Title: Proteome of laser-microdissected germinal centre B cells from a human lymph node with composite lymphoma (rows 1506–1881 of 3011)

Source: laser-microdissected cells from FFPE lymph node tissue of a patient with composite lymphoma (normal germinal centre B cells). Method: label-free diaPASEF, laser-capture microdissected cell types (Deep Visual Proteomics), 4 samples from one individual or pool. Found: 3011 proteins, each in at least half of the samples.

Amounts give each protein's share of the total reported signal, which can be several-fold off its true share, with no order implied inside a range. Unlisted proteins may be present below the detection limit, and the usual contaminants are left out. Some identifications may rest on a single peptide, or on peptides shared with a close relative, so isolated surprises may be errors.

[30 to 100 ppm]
* A2M, Alpha-2-macroglobulin [P01023]
* AARS2, Alanine--tRNA ligase, mitochondrial [Q5JTZ9]
* ABHD10, Palmitoyl-protein thioesterase ABHD10, mitochondrial [Q9NUJ1]
* ABRAXAS2, BRISC complex subunit Abraxas 2 [Q15018]
* ACADS, Short-chain specific acyl-CoA dehydrogenase, mitochondrial [P16219]
* ACADSB, Short/branched chain specific acyl-CoA dehydrogenase, mitochondrial [P45954]
* ACOT2/ACOT1, Acyl-coenzyme A thioesterase 2, mitochondrial [P49753]
* ACOT7, Cytosolic acyl coenzyme A thioester hydrolase [O00154]
* ACTR1A, Alpha-centractin [P61163]
* ACY1, Aminoacylase-1 [Q03154]
* ADPGK, ADP-dependent glucokinase [Q9BRR6]
* ADSS2, Adenylosuccinate synthetase isozyme 2 [P30520]
* AGL, Glycogen debranching enzyme [P35573]
* AIDA, Axin interactor, dorsalization-associated protein [Q96BJ3]
* ALDH1B1, Aldehyde dehydrogenase X, mitochondrial [P30837]
* ALDH4A1, Delta-1-pyrroline-5-carboxylate dehydrogenase, mitochondrial [P30038]
* ANKRD44, Serine/threonine-protein phosphatase 6 regulatory ankyrin repeat subunit B [Q8N8A2]
* AP2A1, AP-2 complex subunit alpha-1 [O95782]
* AP2S1, AP-2 complex subunit sigma [P53680]
* APBB1IP, Amyloid beta A4 precursor protein-binding family B member 1-interacting protein [Q7Z5R6]
* APMAP, Adipocyte plasma membrane-associated protein [Q9HDC9]
* APOA4, Apolipoprotein A-IV [P06727]
* APOBEC3C, DNA dC->dU-editing enzyme APOBEC-3C [Q9NRW3]
* APOL2, Apolipoprotein L2 [Q9BQE5]
* APOL3, Apolipoprotein L3 [O95236]
* ARAP1, Arf-GAP with Rho-GAP domain, ANK repeat and PH domain-containing protein 1 [Q96P48]
* ARCN1, Coatomer subunit delta [P48444]
* ARFGAP2, ADP-ribosylation factor GTPase-activating protein 2 [Q8N6H7]
* ARHGAP30, Rho GTPase-activating protein 30 [Q7Z6I6]
* ARHGEF18, Rho guanine nucleotide exchange factor 18 [Q6ZSZ5]
* ARID1A, AT-rich interactive domain-containing protein 1A [O14497]
* ARID3A, AT-rich interactive domain-containing protein 3A [Q99856]
* ARPC5L, Actin-related protein 2/3 complex subunit 5-like protein [Q9BPX5]
* ATP1A1, Sodium/potassium-transporting ATPase subunit alpha-1 [P05023]
* ATP5MF, ATP synthase F(0) complex subunit f, mitochondrial [P56134]
* ATP6V1G1, V-type proton ATPase subunit G 1 [O75348]
* ATP6V1H, V-type proton ATPase subunit H [Q9UI12]
* BABAM2, BRISC and BRCA1-A complex member 2 [Q9NXR7]
* BAG6, Large proline-rich protein BAG6 [P46379]
* BAZ1B, Tyrosine-protein kinase BAZ1B [Q9UIG0]
* BCL11A, BCL11 transcription factor A [Q9H165]
* BCS1L, Mitochondrial chaperone BCS1 [Q9Y276]
* BOP1, Ribosome biogenesis protein BOP1 [Q14137]
* BRAT1, Integrator complex assembly factor BRAT1 [Q6PJG6]
* BROX, BRO1 domain-containing protein BROX [Q5VW32]
* C11orf98, Uncharacterized protein C11orf98 [E9PRG8]
* C19orf53, Leydig cell tumor 10 kDa protein homolog [Q9UNZ5]
* C4A/C4B, Complement C4-A [P0C0L4]
* C9orf78, Splicing factor C9orf78 [Q9NZ63]
* CARD11, Caspase recruitment domain-containing protein 11 [Q9BXL7]
* CARHSP1, Calcium-regulated heat-stable protein 1 [Q9Y2V2]
* CBR4, 3-oxoacyl-[acyl-carrier-protein] reductase [Q8N4T8]
* CBX1, Chromobox protein homolog 1 [P83916]
* CCDC124, Coiled-coil domain-containing protein 124 [Q96CT7]
* CCDC88A, Girdin [Q3V6T2]
* CD44, CD44 antigen [P16070]
* CDC73, Parafibromin [Q6P1J9]
* CDK11B/CDK11A, Cyclin-dependent kinase 11B [P21127]
* CDK16/CDK17/CDK18, Cyclin-dependent kinase 16 [Q00536]
* CIAO1, Probable cytosolic iron-sulfur protein assembly protein CIAO1 [O76071]
* CIAO3, Cytosolic iron-sulfur assembly component 3 [Q9H6Q4]
* CLC, Galectin-10 [Q05315]
* CLINT1, Clathrin interactor 1 [Q14677]
* COL12A1, Collagen alpha-1(XII) chain [Q99715]
* COLGALT1, Procollagen galactosyltransferase 1 [Q8NBJ5]
* COPB1, Coatomer subunit beta [P53618]
* CP, Ceruloplasmin [P00450]
* CPSF3, Cleavage and polyadenylation specificity factor subunit 3 [Q9UKF6]
* CRLF3, Cytokine receptor-like factor 3 [Q8IUI8]
* CST3, Cystatin-C [P01034]
* CSTF3, Cleavage stimulation factor subunit 3 [Q12996]
* CTCF, Transcriptional repressor CTCF [P49711]
* CTR9, RNA polymerase-associated protein CTR9 homolog [Q6PD62]
* CTSB, Cathepsin B [P07858]
* CTSZ, Cathepsin Z [Q9UBR2]
* CUTC, Copper homeostasis protein cutC homolog [Q9NTM9]
* CWC15, Spliceosome-associated protein CWC15 homolog [Q9P013]
* CWF19L1, CWF19-like protein 1 [Q69YN2]
* CYBB, NADPH oxidase 2 [P04839]
* DARS2, Aspartate--tRNA ligase, mitochondrial [Q6PI48]
* DBR1, Lariat debranching enzyme [Q9UK59]
* DCTN2, Dynactin subunit 2 [Q13561]
* DDX41, Probable ATP-dependent RNA helicase DDX41 [Q9UJV9]
* DDX47, Probable ATP-dependent RNA helicase DDX47 [Q9H0S4]
* DDX50, ATP-dependent RNA helicase DDX50 [Q9BQ39]
* DERA, Deoxyribose-phosphate aldolase [Q9Y315]
* DHRS4, Dehydrogenase/reductase SDR family member 4 [Q9BTZ2]
* DIS3, Exosome complex exonuclease RRP44 [Q9Y2L1]
* DNAJB11, DnaJ homolog subfamily B member 11 [Q9UBS4]
* DNMBP, Dynamin-binding protein [Q6XZF7]
* DOCK10, Dedicator of cytokinesis protein 10 [Q96BY6]
* DOCK8, Dedicator of cytokinesis protein 8 [Q8NF50]
* DPP7, Dipeptidyl peptidase 2 [Q9UHL4]
* DPYSL3, Dihydropyrimidinase-related protein 3 [Q14195]
* DSN1, Kinetochore-associated protein DSN1 homolog [Q9H410]
* DSP, Desmoplakin [P15924]
* DTX3L, E3 ubiquitin-protein ligase DTX3L [Q8TDB6]
* DYNLL1, Dynein light chain 1, cytoplasmic [P63167]
* DYNLRB1, Dynein light chain roadblock-type 1 [Q9NP97]
* EDF1, Endothelial differentiation-related factor 1 [O60869]
* EHD1, EH domain-containing protein 1 [Q9H4M9]
* EHMT1, Histone-lysine N-methyltransferase EHMT1 [Q9H9B1]
* EIF2A, Eukaryotic translation initiation factor 2A [Q9BY44]
* EIF2B4, Translation initiation factor eIF2B subunit delta [Q9UI10]
* EIF2S2, Eukaryotic translation initiation factor 2 subunit 2 [P20042]
* EIF3D, Eukaryotic translation initiation factor 3 subunit D [O15371]
* EIF3L, Eukaryotic translation initiation factor 3 subunit L [Q9Y262]
* EIF5B, Eukaryotic translation initiation factor 5B [O60841]
* EIPR1, EARP and GARP complex-interacting protein 1 [Q53HC9]
* ELAC2, Zinc phosphodiesterase ELAC protein 2 [Q9BQ52]
* EML2, Echinoderm microtubule-associated protein-like 2 [O95834]
* ENO3, Beta-enolase [P13929]
* ENTPD1, Ectonucleoside triphosphate diphosphohydrolase 1 [P49961]
* EP400, E1A-binding protein p400 [Q96L91]
* EPB41L2, Band 4.1-like protein 2 [O43491]
* ERAP2, Endoplasmic reticulum aminopeptidase 2 [Q6P179]
* ESYT2, Extended synaptotagmin-2 [A0FGR8]
* ETV6, Transcription factor ETV6 [P41212]
* EXOSC1, Exosome complex component CSL4 [Q9Y3B2]
* EXOSC4, Exosome complex component RRP41 [Q9NPD3]
* FAF1, FAS-associated factor 1 [Q9UNN5]
* FIP1L1, Pre-mRNA 3'-end-processing factor FIP1 [Q6UN15]
* FKBP3, Peptidyl-prolyl cis-trans isomerase FKBP3 [Q00688]
* FLII, Protein flightless-1 homolog [Q13045]
* FLOT2, Flotillin-2 [Q14254]
* FTL, Ferritin light chain [P02792]
* FYB1, FYN-binding protein 1 [O15117]
* GABARAPL2, Gamma-aminobutyric acid receptor-associated protein-like 2 [P60520]
* GBE1, 1,4-alpha-glucan-branching enzyme [Q04446]
* GCC1, GRIP and coiled-coil domain-containing protein 1 [Q96CN9]
* GMPR2, GMP reductase 2 [Q9P2T1]
* GNAS, Guanine nucleotide-binding protein G(s) subunit alpha isoforms short [P63092]
* GNB1, Guanine nucleotide-binding protein G(I)/G(S)/G(T) subunit beta-1 [P62873]
* GNL1, Guanine nucleotide-binding protein-like 1 [P36915]
* GOLGA3, Golgin subfamily A member 3 [Q08378]
* GPD2, Glycerol-3-phosphate dehydrogenase, mitochondrial [P43304]
* GPKOW, G-patch domain and KOW motifs-containing protein [Q92917]
* GPS1, COP9 signalosome complex subunit 1 [Q13098]
* GPSM3, G-protein-signaling modulator 3 [Q9Y4H4]
* GRK2, Beta-adrenergic receptor kinase 1 [P25098]
* GTF2B, Transcription initiation factor IIB [Q00403]
* GTF2F2, General transcription factor IIF subunit 2 [P13984]
* GUK1, Guanylate kinase [Q16774]
* H1-0, Histone H1.0 [P07305]
* HAGH, Hydroxyacylglutathione hydrolase, mitochondrial [Q16775]
* HDAC2, Histone deacetylase 2 [Q92769]
* HDDC3, Guanosine-3',5'-bis(diphosphate) 3'-pyrophosphohydrolase MESH1 [Q8N4P3]
* HDGFL2, Hepatoma-derived growth factor-related protein 2 [Q7Z4V5]
* HDHD2, Haloacid dehalogenase-like hydrolase domain-containing protein 2 [Q9H0R4]
* HGS, Hepatocyte growth factor-regulated tyrosine kinase substrate [O14964]
* HIBADH, 3-hydroxyisobutyrate dehydrogenase, mitochondrial [P31937]
* HIBCH, 3-hydroxyisobutyryl-CoA hydrolase, mitochondrial [Q6NVY1]
* HIP1R, Huntingtin-interacting protein 1-related protein [O75146]
* HMGB3, High mobility group protein B3 [O15347]
* HMOX2, Heme oxygenase 2 [P30519]
* HPRT1, Hypoxanthine-guanine phosphoribosyltransferase [P00492]
* IARS1, Isoleucine--tRNA ligase, cytoplasmic [P41252]
* IMP4, U3 small nucleolar ribonucleoprotein protein IMP4 [Q96G21]
* INPPL1, Phosphatidylinositol 3,4,5-trisphosphate 5-phosphatase 2 [O15357]
* INTS1, Integrator complex subunit 1 [Q8N201]
* IPO4, Importin-4 [Q8TEX9]
* IPO7, Importin-7 [O95373]
* IRF8, Interferon regulatory factor 8 [Q02556]
* ISCA2, Iron-sulfur cluster assembly 2 homolog, mitochondrial [Q86U28]
* ISG15, Ubiquitin-like protein ISG15 [P05161]
* ITGAX, Integrin alpha-X [P20702]
* ITGB1, Integrin beta-1 [P05556]
* IWS1, Protein IWS1 homolog [Q96ST2]
* JPT2, Jupiter microtubule associated homolog 2 [Q9H910]
* KAT7, Histone acetyltransferase KAT7 [O95251]
* KCTD12, BTB/POZ domain-containing protein KCTD12 [Q96CX2]
* KDM1A, Lysine-specific histone demethylase 1A [O60341]
* KGD4, Alpha-ketoglutarate dehydrogenase component 4 [P82909]
* KPNA1, Importin subunit alpha-5 [P52294]
* KPNA6, Importin subunit alpha-7 [O60684]
* KRAS, GTPase KRas [P01116]
* KTN1, Kinectin [Q86UP2]
* KYAT3, Kynurenine--oxoglutarate transaminase 3 [Q6YP21]
* LARP1, La-related protein 1 [Q6PKG0]
* LIG3, DNA ligase 3 [P49916]
* LMAN2, Vesicular integral-membrane protein VIP36 [Q12907]
* LNPK, Endoplasmic reticulum junction formation protein lunapark [Q9C0E8]
* LPCAT1, Lysophosphatidylcholine acyltransferase 1 [Q8NF37]
* LYN, Tyrosine-protein kinase Lyn [P07948]
* MAP2K2/MAP2K1, Dual specificity mitogen-activated protein kinase kinase 2 [P36507]
* MAPK9/MAPK14, Mitogen-activated protein kinase 9 [P45984]
* MCCC2, Methylcrotonoyl-CoA carboxylase beta chain, mitochondrial [Q9HCC0]
* MDN1, Midasin [Q9NU22]
* MEF2C, Myocyte-specific enhancer factor 2C [Q06413]
* MEN1, Menin [O00255]
* METAP1, Methionine aminopeptidase 1 [P53582]
* MIDEAS, Mitotic deacetylase-associated SANT domain protein [Q6PJG2]
* MIEN1, Migration and invasion enhancer 1 [Q9BRT3]
* MLH1, DNA mismatch repair protein Mlh1 [P40692]
* MOB3A, MOB kinase activator 3A [Q96BX8]
* MRPL11, Large ribosomal subunit protein uL11m [Q9Y3B7]
* MRPL43, Large ribosomal subunit protein mL43 [Q8N983]
* MRPS18B, Small ribosomal subunit protein mS40 [Q9Y676]
* MRPS2, Small ribosomal subunit protein uS2m [Q9Y399]
* MRPS23, Small ribosomal subunit protein mS23 [Q9Y3D9]
* MS4A1, B-lymphocyte antigen CD20 [P11836]
* MYH14, Myosin-14 [Q7Z406]
* MYO18A, Unconventional myosin-XVIIIa [Q92614]
* NAA25, N-alpha-acetyltransferase 25, NatB auxiliary subunit [Q14CX7]
* NAA50, N-alpha-acetyltransferase 50 [Q9GZZ1]
* NAB2, NGFI-A-binding protein 2 [Q15742]
* NAE1, NEDD8-activating enzyme E1 regulatory subunit [Q13564]
* NCOR1, Nuclear receptor corepressor 1 [O75376]
* NDUFB6, NADH dehydrogenase [ubiquinone] 1 beta subcomplex subunit 6 [O95139]
* NFATC1/NFATC2, Nuclear factor of activated T-cells, cytoplasmic 1 [O95644]
* NGDN, Neuroguidin [Q8NEJ9]
* NIF3L1, NIF3-like protein 1 [Q9GZT8]
* NIPBL, Nipped-B-like protein [Q6KC79]
* NIT2, Omega-amidase NIT2 [Q9NQR4]
* NOL6, Nucleolar protein 6 [Q9H6R4]
* NOP10, H/ACA ribonucleoprotein complex subunit 3 [Q9NPE3]
* NPLOC4, Nuclear protein localization protein 4 homolog [Q8TAT6]
* NSA2, Ribosome biogenesis protein NSA2 homolog [O95478]
* NT5C, 5'(3')-deoxyribonucleotidase, cytosolic type [Q8TCD5]
* NUDCD3, NudC domain-containing protein 3 [Q8IVD9]
* NUDT19, Acyl-coenzyme A diphosphatase NUDT19 [A8MXV4]
* NUDT5, ADP-sugar pyrophosphatase [Q9UKK9]
* NUP155, Nuclear pore complex protein Nup155 [O75694]
* NUP50, Nuclear pore complex protein Nup50 [Q9UKX7]
* NUP62, Nuclear pore glycoprotein p62 [P37198]
* NUP98, Nuclear pore complex protein Nup98-Nup96 [P52948]
* NXF1, Nuclear RNA export factor 1 [Q9UBU9]
* OAS2, 2'-5'-oligoadenylate synthase 2 [P29728]
* OLA1, Obg-like ATPase 1 [Q9NTK5]
* OMA1, Metalloendopeptidase OMA1, mitochondrial [Q96E52]
* ORM1, Alpha-1-acid glycoprotein 1 [P02763]
* PABPC4, Polyadenylate-binding protein 4 [Q13310]
* PAF1, RNA polymerase II-associated factor 1 homolog [Q8N7H5]
* PCCB, Propionyl-CoA carboxylase beta chain, mitochondrial [P05166]
* PDAP1, 28 kDa heat- and acid-stable phosphoprotein [Q13442]
* PDCD5, Programmed cell death protein 5 [O14737]
* PDE12, 2',5'-phosphodiesterase 12 [Q6L8Q7]
* PDPR, Pyruvate dehydrogenase phosphatase regulatory subunit, mitochondrial [Q8NCN5]
* PDXK, Pyridoxal kinase [O00764]
* PEA15, Astrocytic phosphoprotein PEA-15 [Q15121]
* PFDN6, Prefoldin subunit 6 [O15212]
* PGRMC2, Membrane-associated progesterone receptor component 2 [O15173]
* PHGDH, D-3-phosphoglycerate dehydrogenase [O43175]
* PITRM1, Presequence protease, mitochondrial [Q5JRX3]
* PLCB1, 1-phosphatidylinositol 4,5-bisphosphate phosphodiesterase beta-1 [Q9NQ66]
* PLD3, 5'-3' exonuclease PLD3 [Q8IV08]
* PMPCB, Mitochondrial-processing peptidase subunit beta [O75439]
* PMVK, Phosphomevalonate kinase [Q15126]
* POLD1, DNA polymerase delta catalytic subunit [P28340]
* POLR1C, DNA-directed RNA polymerases I and III subunit RPAC1 [O15160]
* POLR2H, DNA-directed RNA polymerases I, II, and III subunit RPABC3 [P52434]
* POU2F2, POU domain, class 2, transcription factor 2 [P09086]
* PPA1, Inorganic pyrophosphatase [Q15181]
* PPAT, Amidophosphoribosyltransferase [Q06203]
* PPID, Peptidyl-prolyl cis-trans isomerase D [Q08752]
* PPIF, Peptidyl-prolyl cis-trans isomerase F, mitochondrial [P30405]
* PPIL1, Peptidyl-prolyl cis-trans isomerase-like 1 [Q9Y3C6]
* PPM1F, Protein phosphatase 1F [P49593]
* PPP1CB, Serine/threonine-protein phosphatase PP1-beta catalytic subunit [P62140]
* PPP2R2A, Serine/threonine-protein phosphatase 2A 55 kDa regulatory subunit B alpha isoform [P63151]
* PPP2R5D, Serine/threonine-protein phosphatase 2A 56 kDa regulatory subunit delta isoform [Q14738]
* PPP3CA, Protein phosphatase 3 catalytic subunit alpha [Q08209]
* PPT1, Palmitoyl-protein thioesterase 1 [P50897]
* PRDX4, Peroxiredoxin-4 [Q13162]
* PREP, Prolyl endopeptidase [P48147]
* PRPF3, U4/U6 small nuclear ribonucleoprotein Prp3 [O43395]
* PRPF38A, Pre-mRNA-splicing factor 38A [Q8NAV1]
* PRPF4, U4/U6 small nuclear ribonucleoprotein Prp4 [O43172]
* PSMD12, 26S proteasome non-ATPase regulatory subunit 12 [O00232]
* PSMD14, 26S proteasome non-ATPase regulatory subunit 14 [O00487]
* PSMD7, 26S proteasome non-ATPase regulatory subunit 7 [P51665]
* PTRHD1, Putative peptidyl-tRNA hydrolase PTRHD1 [Q6GMV3]
* PURA, Transcriptional activator protein Pur-alpha [Q00577]
* PUS1, Pseudouridylate synthase 1 homolog [Q9Y606]
* PYCR3, Pyrroline-5-carboxylate reductase 3 [Q53H96]
* PYGB, Glycogen phosphorylase, brain form [P11216]
* RAB18, Ras-related protein Rab-18 [Q9NP72]
* RAB2A, Ras-related protein Rab-2A [P61019]
* RAB8A, Ras-related protein Rab-8A [P61006]
* RABEP2, Rab GTPase-binding effector protein 2 [Q9H5N1]
* RAE1, mRNA export factor RAE1 [P78406]
* RALB, Ras-related protein Ral-B [P11234]
* RBM15, RNA-binding protein 15 [Q96T37]
* RBM17, Splicing factor 45 [Q96I25]
* RBM26, RNA-binding protein 26 [Q5T8P6]
* RBM38, RNA-binding protein 38 [Q9H0Z9]
* RFC4, Replication factor C subunit 4 [P35249]
* RHOG, Rho-related GTP-binding protein RhoG [P84095]
* RHOT2, Mitochondrial Rho GTPase 2 [Q8IXI1]
* RO60, RNA-binding protein RO60 [P10155]
* RPL18A, Large ribosomal subunit protein eL20 [Q02543]
* RPL35, Large ribosomal subunit protein uL29 [P42766]
* RRP1, Ribosomal RNA processing protein 1 homolog A [P56182]
* RRP12, RRP12-like protein [Q5JTH9]
* RRP1B, Ribosomal RNA processing protein 1 homolog B [Q14684]
* RRS1, Ribosome biogenesis regulatory protein homolog [Q15050]
* RTF1, RNA polymerase-associated protein RTF1 homolog [Q92541]
* RUNX3, Runt-related transcription factor 3 [Q13761]
* SAP130, Histone deacetylase complex subunit SAP130 [Q9H0E3]
* SAP18, Histone deacetylase complex subunit SAP18 [O00422]
* SARS1, Serine--tRNA ligase, cytoplasmic [P49591]
* SARS2, Serine--tRNA ligase, mitochondrial [Q9NP81]
* SEC24B, Protein transport protein Sec24B [O95487]
* SERPINB8, Serpin B8 [P50452]
* SERPINC1, Antithrombin-III [P01008]
* SETX, Probable helicase senataxin [Q7Z333]
* SF3B5, Splicing factor 3B subunit 5 [Q9BWJ5]
* SH3GL1/SH3GL2, Endophilin-A2 [Q99961]
* SHMT1/SHMT2, Serine hydroxymethyltransferase, cytosolic [P34896]
* SIN3A, Paired amphipathic helix protein Sin3a [Q96ST3]
* SIPA1, Signal-induced proliferation-associated protein 1 [Q96FS4]
* SLC25A12, Electrogenic aspartate/glutamate antiporter SLC25A12, mitochondrial [O75746]
* SLC25A6, ADP/ATP translocase 3 [P12236]
* SMARCB1, SWI/SNF-related matrix-associated actin-dependent regulator of chromatin subfamily B member 1 [Q12824]
* SMARCC1, SWI/SNF complex subunit SMARCC1 [Q92922]
* SNRPF, Small nuclear ribonucleoprotein F [P62306]
* SNX27, Sorting nexin-27 [Q96L92]
* SNX6, Sorting nexin-6 [Q9UNH7]
* SRPRB, Signal recognition particle receptor subunit beta [Q9Y5M8]
* STAT2, Signal transducer and activator of transcription 2 [P52630]
* STAT5A, Signal transducer and activator of transcription 5A [P42229]
* STIM1, Stromal interaction molecule 1 [Q13586]
* STRAP, Serine-threonine kinase receptor-associated protein [Q9Y3F4]
* STT3A, Dolichyl-diphosphooligosaccharide--protein glycosyltransferase subunit STT3A [P46977]
* TAGLN, Transgelin [Q01995]
* TBC1D10C, Carabin [Q8IV04]
* TBC1D5, TBC1 domain family member 5 [Q92609]
* TBCD, Tubulin-specific chaperone D [Q9BTW9]
* TERF2, Telomeric repeat-binding factor 2 [Q15554]
* TERF2IP, Telomeric repeat-binding factor 2-interacting protein 1 [Q9NYB0]
* TFAM, Transcription factor A, mitochondrial [Q00059]
* THOC1, THO complex subunit 1 [Q96FV9]
* THOC7, THO complex subunit 7 [Q6I9Y2]
* TMED5, Transmembrane emp24 domain-containing protein 5 [Q9Y3A6]
* TMOD3, Tropomodulin-3 [Q9NYL9]
* TMSB10, Thymosin beta-10 [P63313]
* TOMM20, Mitochondrial import receptor subunit TOM20 homolog [Q15388]
* TOMM70, Mitochondrial import receptor subunit TOM70 [O94826]
* TP53BP1, TP53-binding protein 1 [Q12888]
* TPD52L2, Tumor protein D54 [O43399]
* TPP2, Tripeptidyl-peptidase 2 [P29144]
* TRADD, Tumor necrosis factor receptor type 1-associated DEATH domain protein [Q15628]
* TREX1, Three-prime repair exonuclease 1 [Q9NSU2]
* TRIM25, E3 ubiquitin/ISG15 ligase TRIM25 [Q14258]
* TRNT1, CCA tRNA nucleotidyltransferase 1, mitochondrial [Q96Q11]
* TSNAX, Translin-associated protein X [Q99598]
* TUT1, Speckle targeted PIP5K1A-regulated poly(A) polymerase [Q9H6E5]
* TWF1/TWF2, Twinfilin-1 [Q12792]
* TXN2, Thioredoxin, mitochondrial [Q99757]
* TXNDC12, Thioredoxin domain-containing protein 12 [O95881]
* TXNRD1, Thioredoxin reductase 1, cytoplasmic [Q16881]
* UBA3, NEDD8-activating enzyme E1 catalytic subunit [Q8TBC4]
* UBA7, Ubiquitin-like modifier-activating enzyme 7 [P41226]
* UBAP2L, Ubiquitin-associated protein 2-like [Q14157]
* UBE2G1, Ubiquitin-conjugating enzyme E2 G1 [P62253]
* UBXN4, UBX domain-containing protein 4 [Q92575]
* USO1, General vesicular transport factor p115 [O60763]
* UTP18, U3 small nucleolar RNA-associated protein 18 homolog [Q9Y5J1]
* UTP3, Something about silencing protein 10 [Q9NQZ2]
* VAC14, Protein VAC14 homolog [Q08AM6]
* VPS39, Vam6/Vps39-like protein [Q96JC1]
* VTN, Vitronectin [P04004]
* WASHC2A/WASHC2C, WASH complex subunit 2A [Q641Q2]
* WDR91, WD repeat-containing protein 91 [A4D1P6]
* WTAP, Pre-mRNA-splicing regulator WTAP [Q15007]
* XPC, DNA repair protein complementing XP-C cells [Q01831]
* XPNPEP1, Xaa-Pro aminopeptidase 1 [Q9NQW7]
* XRCC1, DNA repair protein XRCC1 [P18887]
* XRCC4, DNA repair protein XRCC4 [Q13426]
* YBX1, Y-box-binding protein 1 [P67809]
* YY2/YY1, Transcription factor YY2 [O15391]
* ZC3H13, Zinc finger CCCH domain-containing protein 13 [Q5T200]
* ZC3H14, Zinc finger CCCH domain-containing protein 14 [Q6PJT7]
* ZFR, Zinc finger RNA-binding protein [Q96KR1]
* ZMYND8, MYND-type zinc finger-containing chromatin reader ZMYND8 [Q9ULU4]
* ZPR1, Zinc finger protein ZPR1 [O75312]